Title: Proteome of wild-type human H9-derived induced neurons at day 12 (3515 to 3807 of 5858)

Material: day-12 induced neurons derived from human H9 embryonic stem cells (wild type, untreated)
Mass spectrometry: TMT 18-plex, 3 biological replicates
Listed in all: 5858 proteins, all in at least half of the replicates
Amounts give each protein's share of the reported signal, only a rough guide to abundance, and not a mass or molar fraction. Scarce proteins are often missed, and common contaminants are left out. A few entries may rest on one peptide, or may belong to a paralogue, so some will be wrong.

rank	gene	description	share (ppm)
3515	NCOA6	Nuclear receptor coactivator 6	50
3516	UBAP2	Ubiquitin-associated protein 2	50
3517	CAPN5	Calpain-5	50
3518	NDRG2	Protein NDRG2	50
3519	UBE2M	NEDD8-conjugating enzyme Ubc12	50
3520	MPP7	MAGUK p55 subfamily member 7	50
3521	GMDS	GDP-mannose 4,6 dehydratase	50
3522	RPS13	Small ribosomal subunit protein uS15	50
3523	PRPF39	Pre-mRNA-processing factor 39	50
3524	TECPR1	Tectonin beta-propeller repeat-containing protein 1	50
3525	PCDHB2	Protocadherin beta-2	50
3526	ECI2	Enoyl-CoA delta isomerase 2	50
3527	AIF1L	Allograft inflammatory factor 1-like	50
3528	CAMKK2	Calcium/calmodulin-dependent protein kinase kinase 2	50
3529	SORBS2	Sorbin and SH3 domain-containing protein 2	50
3530	EPC2	Enhancer of polycomb homolog 2	49
3531	CEP128	Centrosomal protein of 128 kDa	49
3532	FIBP	Acidic fibroblast growth factor intracellular-binding protein	49
3533	SWAP70	Switch-associated protein 70	49
3534	NEDD4	E3 ubiquitin-protein ligase NEDD4	49
3535	NCK1	SH2/SH3 adapter protein NCK1	49
3536	RPS7	Small ribosomal subunit protein eS7	49
3537	CORO2A	Coronin-2A	49
3538	CTTNBP2	Cortactin-binding protein 2	49
3539	GRK6	G protein-coupled receptor kinase 6	49
3540	SYNGAP1	Ras/Rap GTPase-activating protein SynGAP	49
3541	TMCC2	Transmembrane and coiled-coil domains protein 2	49
3542	DNAJB2	DnaJ homolog subfamily B member 2	49
3543	NIPSNAP3B	Protein NipSnap homolog 3B	49
3544	RASAL2	Ras GTPase-activating protein nGAP	49
3545	KATNB1	Katanin p80 WD40 repeat-containing subunit B1	49
3546	MED6	Mediator of RNA polymerase II transcription subunit 6	49
3547	GATB	Glutamyl-tRNA(Gln) amidotransferase subunit B, mitochondrial	49
3548	SIL1	Nucleotide exchange factor SIL1	49
3549	FAU	Ubiquitin-like FUBI-ribosomal protein eS30 fusion protein	49
3550	NCAPG	Condensin complex subunit 3	49
3551	TBC1D15	TBC1 domain family member 15	49
3552	ZNF280C	Zinc finger protein 280C	49
3553	GPC6	Glypican-6	49
3554	ATP5J2-PTCD1	G3V325_HUMAN Pentatricopeptide repeat-containing protein 1, mitochondrial	49
3555	ROBO2	Roundabout homolog 2	49
3556	UBA5	Ubiquitin-like modifier-activating enzyme 5	49
3557	PLCB1	1-phosphatidylinositol 4,5-bisphosphate phosphodiesterase beta-1	48
3558	DCAKD	Dephospho-CoA kinase domain-containing protein	48
3559	MDP1	Magnesium-dependent phosphatase 1	48
3560	SFSWAP	Splicing factor, suppressor of white-apricot homolog	48
3561	NUDT19	Acyl-coenzyme A diphosphatase NUDT19	48
3562	OTUD7B	OTU domain-containing protein 7B	48
3563	ZNF644	Zinc finger protein 644	48
3564	PPA2	Inorganic pyrophosphatase 2, mitochondrial	48
3565	GYS1	Glycogen [starch] synthase, muscle	48
3566	TENM3	Teneurin-3	48
3567	TMEM43	Transmembrane protein 43	48
3568	KAT8	Histone acetyltransferase KAT8	48
3569	CHUK	Inhibitor of nuclear factor kappa-B kinase subunit alpha	48
3570	QRICH1	Transcriptional regulator QRICH1	48
3571	GCA	Grancalcin	48
3572	ANO8	Anoctamin-8	48
3573	DAAM1	Disheveled-associated activator of morphogenesis 1	48
3574	EMC4	ER membrane protein complex subunit 4	48
3575	ERCC2	General transcription and DNA repair factor IIH helicase subunit XPD	48
3576	SPCS3	Signal peptidase complex subunit 3	48
3577	PRPSAP2	Phosphoribosyl pyrophosphate synthase-associated protein 2	48
3578	BLTP2	Bridge-like lipid transfer protein family member 2	48
3579	DR1	Protein Dr1	48
3580	FXYD7	FXYD domain-containing ion transport regulator 7	48
3581	MTRF1L	Peptide chain release factor 1-like, mitochondrial	48
3582	GPC4	Glypican-4	48
3583	ISY1	Pre-mRNA-splicing factor ISY1 homolog	48
3584	TFB1M	Dimethyladenosine transferase 1, mitochondrial	48
3585	TACO1	Translational activator of cytochrome c oxidase 1	48
3586	RPS6KA1	Ribosomal protein S6 kinase alpha-1	47
3587	SNTB2	Beta-2-syntrophin	47
3588	LACTB2	Endoribonuclease LACTB2	47
3589	NKTR	NK-tumor recognition protein	47
3590	CENPH	Centromere protein H	47
3591	PFKFB3	6-phosphofructo-2-kinase/fructose-2,6-bisphosphatase 3	47
3592	C19orf47	Uncharacterized protein C19orf47	47
3593	PITPNC1	Cytoplasmic phosphatidylinositol transfer protein 1	47
3594	SRSF12	Serine/arginine-rich splicing factor 12	47
3595	HIP1R	Huntingtin-interacting protein 1-related protein	47
3596	PLXNA2	Plexin-A2	47
3597	BCLAF3	BCLAF1 and THRAP3 family member 3	47
3598	RNF146	E3 ubiquitin-protein ligase RNF146	47
3599	PTGR1	Prostaglandin reductase 1	47
3600	COG6	Conserved oligomeric Golgi complex subunit 6	47
3601	ACTN3	Alpha-actinin-3	47
3602	MARK4	MAP/microtubule affinity-regulating kinase 4	47
3603	MFN1	Mitofusin-1	47
3604	RNF2	E3 ubiquitin-protein ligase RING2	47
3605	MED27	Mediator of RNA polymerase II transcription subunit 27	47
3606	DHRS4	Dehydrogenase/reductase SDR family member 4	47
3607	SSH2	Protein phosphatase Slingshot homolog 2	47
3608	INTS11	Integrator complex subunit 11	47
3609	CTDSPL2	CTD small phosphatase-like protein 2	47
3610	GRIA3	Glutamate receptor 3	47
3611	SNAPIN	SNARE-associated protein Snapin	47
3612	HPRT1	Hypoxanthine-guanine phosphoribosyltransferase	47
3613	WAC	WW domain-containing adapter protein with coiled-coil	47
3614	AKR1B1	Aldo-keto reductase family 1 member B1	47
3615	CENPB	Major centromere autoantigen B	47
3616	ATXN3	Ataxin-3	47
3617	UBE2R2	Ubiquitin-conjugating enzyme E2 R2	47
3618	MANBAL	Protein MANBAL	46
3619	MYCBP	c-Myc-binding protein	46
3620	DOP1B	Protein DOP1B	46
3621	RFXAP	Regulatory factor X-associated protein	46
3622	CDK2	Cyclin-dependent kinase 2	46
3623	ABCC4	ATP-binding cassette sub-family C member 4	46
3624	GBA2	Non-lysosomal glucosylceramidase	46
3625	UTP18	U3 small nucleolar RNA-associated protein 18 homolog	46
3626	KDM2A	Lysine-specific demethylase 2A	46
3627	RRP1	Ribosomal RNA processing protein 1 homolog A	46
3628	RCL1	RNA 3'-terminal phosphate cyclase-like protein	46
3629	SNX29	Sorting nexin-29	46
3630	MSH3	DNA mismatch repair protein Msh3	46
3631	KIF22	Kinesin-like protein KIF22	46
3632	CHML	Rab proteins geranylgeranyltransferase component A 2	46
3633	C8orf82	UPF0598 protein C8orf82	46
3634	NFKB1	Nuclear factor NF-kappa-B p105 subunit	46
3635	ZBTB18	Zinc finger and BTB domain-containing protein 18	46
3636	SIRT3	NAD-dependent protein deacetylase sirtuin-3, mitochondrial	46
3637	EBF1	Transcription factor COE1	46
3638	H1-4	Histone H1.4	46
3639	ACAP2	Arf-GAP with coiled-coil, ANK repeat and PH domain-containing protein 2	46
3640	VTI1B	Vesicle transport through interaction with t-SNAREs homolog 1B	46
3641	SLC12A4	Solute carrier family 12 member 4	46
3642	SLC35B2	Adenosine 3'-phospho 5'-phosphosulfate transporter 1	46
3643	OSGEPL1	tRNA N6-adenosine threonylcarbamoyltransferase, mitochondrial	46
3644	GPC1	Glypican-1	46
3645	NDC80	Kinetochore protein NDC80 homolog	46
3646	HPS6	BLOC-2 complex member HPS6	46
3647	NDRG3	Protein NDRG3	46
3648	ERLEC1	Endoplasmic reticulum lectin 1	46
3649	ZMAT2	Zinc finger matrin-type protein 2	46
3650	THNSL1	Threonine synthase-like 1	45
3651	PAN2	PAN2-PAN3 deadenylation complex catalytic subunit PAN2	45
3652	PRPF40B	Pre-mRNA-processing factor 40 homolog B	45
3653	CABIN1	Calcineurin-binding protein cabin-1	45
3654	HDAC3	Histone deacetylase 3	45
3655	FAM219A	Protein FAM219A	45
3656	CBFA2T2	Protein CBFA2T2	45
3657	NFKB2	Nuclear factor NF-kappa-B p100 subunit	45
3658	MLLT1	Protein ENL	45
3659	NRBP1	Nuclear receptor-binding protein	45
3660	RMDN3	Regulator of microtubule dynamics protein 3	45
3661	FLYWCH2	FLYWCH family member 2	45
3662	ABHD12	Lysophosphatidylserine lipase ABHD12	45
3663	KMT2B	Histone-lysine N-methyltransferase 2B	45
3664	NSA2	Ribosome biogenesis protein NSA2 homolog	45
3665	PDK2	[Pyruvate dehydrogenase (acetyl-transferring)] kinase isozyme 2, mitochondrial	45
3666	SLC9A1	Sodium/hydrogen exchanger 1	45
3667	GLMN	Glomulin	45
3668	GNL3	Guanine nucleotide-binding protein-like 3	45
3669	TRIP10	Cdc42-interacting protein 4	45
3670	BCHE	Cholinesterase	45
3671	ARMCX1	Armadillo repeat-containing X-linked protein 1	45
3672	SCG3	Secretogranin-3	45
3673	DPP6	A-type potassium channel modulatory protein DPP6	45
3674	TUBB4A	Tubulin beta-4A chain	45
3675	RFX5	DNA-binding protein RFX5	45
3676	RHOB	Rho-related GTP-binding protein RhoB	45
3677	SNAP29	Synaptosomal-associated protein 29	45
3678	STK24	Serine/threonine-protein kinase 24	45
3679	CPEB4	Cytoplasmic polyadenylation element-binding protein 4	45
3680	ARPIN	Arpin	44
3681	EIF2AK2	Interferon-induced, double-stranded RNA-activated protein kinase	44
3682	IPO8	Importin-8	44
3683	NEUROD2	Neurogenic differentiation factor 2	44
3684	LEMD3	Inner nuclear membrane protein Man1	44
3685	RAB22A	Ras-related protein Rab-22A	44
3686	MRPS11	Small ribosomal subunit protein uS11m	44
3687	MRPL45	Large ribosomal subunit protein mL45	44
3688	VWA5A	von Willebrand factor A domain-containing protein 5A	44
3689	EED	Polycomb protein EED	44
3690	RPL13	Large ribosomal subunit protein eL13	44
3691	JMY	Junction-mediating and -regulatory protein	44
3692	NENF	Neudesin	44
3693	TBC1D8	TBC1 domain family member 8	44
3694	FZD1	Frizzled-1	44
3695	RBM7	RNA-binding protein 7	44
3696	SPIN2B	Spindlin-2B	44
3697	RPRD1B	Regulation of nuclear pre-mRNA domain-containing protein 1B	44
3698	PDZD2	PDZ domain-containing protein 2	44
3699	HIRA	Protein HIRA	44
3700	HMGCR	3-hydroxy-3-methylglutaryl-coenzyme A reductase	44
3701	PSTPIP2	Proline-serine-threonine phosphatase-interacting protein 2	44
3702	RIPOR1	Rho family-interacting cell polarization regulator 1	44
3703	SFRP1	Secreted frizzled-related protein 1	44
3704	MRPL40	Large ribosomal subunit protein mL40	44
3705	TMEM259	Membralin	44
3706	ITGAV	Integrin alpha-V	44
3707	NIPSNAP2	Protein NipSnap homolog 2	44
3708	TGFB2	Transforming growth factor beta-2 proprotein	44
3709	LNPEP	Leucyl-cystinyl aminopeptidase	44
3710	RPAIN	RPA-interacting protein	44
3711	UBR2	E3 ubiquitin-protein ligase UBR2	44
3712	NGDN	Neuroguidin	44
3713	CEBPG	CCAAT/enhancer-binding protein gamma	44
3714	PDLIM4	PDZ and LIM domain protein 4	44
3715	LUC7L	Putative RNA-binding protein Luc7-like 1	44
3716	CYP20A1	Cytochrome P450 20A1	44
3717	TTC33	Tetratricopeptide repeat protein 33	43
3718	RABEP2	Rab GTPase-binding effector protein 2	43
3719	CTDP1	RNA polymerase II subunit A C-terminal domain phosphatase	43
3720	CDK12	Cyclin-dependent kinase 12	43
3721	NUSAP1	Nucleolar and spindle-associated protein 1	43
3722	HMOX1	Heme oxygenase 1	43
3723	CHRNA3	Neuronal acetylcholine receptor subunit alpha-3	43
3724	ZDHHC17	Palmitoyltransferase ZDHHC17	43
3725	CLDND1	Claudin domain-containing protein 1	43
3726	CAPN2	Calpain-2 catalytic subunit	43
3727	INTS5	Integrator complex subunit 5	43
3728	TECPR2	Tectonin beta-propeller repeat-containing protein 2	43
3729	PPIG	Peptidyl-prolyl cis-trans isomerase G	43
3730	SEC61A1	Protein transport protein Sec61 subunit alpha isoform 1	43
3731	SCAPER	S phase cyclin A-associated protein in the endoplasmic reticulum	43
3732	DNPEP	Aspartyl aminopeptidase	43
3733	SRFBP1	Serum response factor-binding protein 1	43
3734	AVEN	Cell death regulator Aven	43
3735	NAGA	Alpha-N-acetylgalactosaminidase	43
3736	TOMM40L	Mitochondrial import receptor subunit TOM40B	43
3737	NDUFAF2	NADH dehydrogenase [ubiquinone] 1 alpha subcomplex assembly factor 2	43
3738	FOXRED1	FAD-dependent oxidoreductase domain-containing protein 1	43
3739	DGUOK	Deoxyguanosine kinase, mitochondrial	43
3740	RPS27L	Ribosomal protein eS27-like	43
3741	CHP1	Calcineurin B homologous protein 1	43
3742	RHOA	Transforming protein RhoA	43
3743	ERF	ETS domain-containing transcription factor ERF	43
3744	GET4	Golgi to ER traffic protein 4 homolog	43
3745	TMEM214	Transmembrane protein 214	43
3746	ZNF318	Zinc finger protein 318	43
3747	ZFYVE1	Zinc finger FYVE domain-containing protein 1	43
3748	PIK3CA	Phosphatidylinositol 4,5-bisphosphate 3-kinase catalytic subunit alpha isoform	43
3749	GTPBP6	Putative GTP-binding protein 6	43
3750	NSUN6	tRNA (cytosine(72)-C(5))-methyltransferase NSUN6	43
3751	KDM6B	Lysine-specific demethylase 6B	43
3752	RAB11FIP1	Rab11 family-interacting protein 1	43
3753	PGRMC2	Membrane-associated progesterone receptor component 2	43
3754	DDX51	ATP-dependent RNA helicase DDX51	43
3755	ASS1	Argininosuccinate synthase	43
3756	RAB8B	Ras-related protein Rab-8B	43
3757	USP36	Ubiquitin carboxyl-terminal hydrolase 36	43
3758	INPP4A	Inositol polyphosphate-4-phosphatase type I A	42
3759	ATOX1	Copper transport protein ATOX1	42
3760	TMEM65	Transmembrane protein 65	42
3761	PPP1CA	Serine/threonine-protein phosphatase PP1-alpha catalytic subunit	42
3762	NIBAN2	Protein Niban 2	42
3763	PLEKHM2	Pleckstrin homology domain-containing family M member 2	42
3764	ARL2	ADP-ribosylation factor-like protein 2	42
3765	PPM1F	Protein phosphatase 1F	42
3766	NOTCH1	Neurogenic locus notch homolog protein 1	42
3767	SP2	Transcription factor Sp2	42
3768	ARFIP1	Arfaptin-1	42
3769	CCZ1	Vacuolar fusion protein CCZ1 homolog	42
3770	ABCC1	Multidrug resistance-associated protein 1	42
3771	SAAL1	Protein SAAL1	42
3772	STX4	Syntaxin-4	42
3773	C11orf54	Ester hydrolase C11orf54	42
3774	TRIM9	E3 ubiquitin-protein ligase TRIM9	42
3775	NDUFB3	NADH dehydrogenase [ubiquinone] 1 beta subcomplex subunit 3	42
3776	DTYMK	Thymidylate kinase	42
3777	POLR2M	DNA-directed RNA polymerase II subunit GRINL1A, isoforms 4/5	42
3778	PDZRN3	E3 ubiquitin-protein ligase PDZRN3	42
3779	IGDCC3	Immunoglobulin superfamily DCC subclass member 3	42
3780	NECAB2	N-terminal EF-hand calcium-binding protein 2	42
3781	CEP250	Centrosome-associated protein CEP250	42
3782	KAT6A	Histone acetyltransferase KAT6A	42
3783	COG4	Conserved oligomeric Golgi complex subunit 4	42
3784	KANSL3	KAT8 regulatory NSL complex subunit 3	42
3785	GTF2H4	General transcription factor IIH subunit 4	42
3786	TXNDC9	Thioredoxin domain-containing protein 9	42
3787	SLC12A5	Solute carrier family 12 member 5	42
3788	HYPK	Huntingtin-interacting protein K	42
3789	PRXL2B	Prostamide/prostaglandin F synthase	42
3790	ZFC3H1	Zinc finger C3H1 domain-containing protein	42
3791	GLRX5	Glutaredoxin-related protein 5, mitochondrial	42
3792	PIP4P2	Type 2 phosphatidylinositol 4,5-bisphosphate 4-phosphatase	42
3793	IGDCC4	Immunoglobulin superfamily DCC subclass member 4	42
3794	UBE4A	Ubiquitin conjugation factor E4 A	42
3795	RHOT2	Mitochondrial Rho GTPase 2	42
3796	CSNK1G3	Casein kinase I isoform gamma-3	42
3797	TXN	Thioredoxin	42
3798	TNIK	TRAF2 and NCK-interacting protein kinase	41
3799	SMARCB1	SWI/SNF-related matrix-associated actin-dependent regulator of chromatin subfamily B member 1	41
3800	IRF2BP1	Interferon regulatory factor 2-binding protein 1	41
3801	PWWP2A	PWWP domain-containing protein 2A	41
3802	TDRD3	Tudor domain-containing protein 3	41
3803	PNPLA6	Patatin-like phospholipase domain-containing protein 6	41
3804	TADA1	Transcriptional adapter 1	41
3805	BORCS5	BLOC-1-related complex subunit 5	41
3806	CD47	Leukocyte surface antigen CD47	41
3807	SUOX	Sulfite oxidase, mitochondrial	41